== Sus scrofa CHRDL1 (Chordin like 1) ==

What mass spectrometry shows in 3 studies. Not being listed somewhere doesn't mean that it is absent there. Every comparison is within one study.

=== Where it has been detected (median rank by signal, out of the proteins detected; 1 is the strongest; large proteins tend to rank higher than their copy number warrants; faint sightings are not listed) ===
- cerebrospinal fluid: no. 330 of 740 (1 study)
- articular cartilage: no. 350 of 520 (1 study)
- anterior pituitary cells: no. 4300 of 6400 (1 study)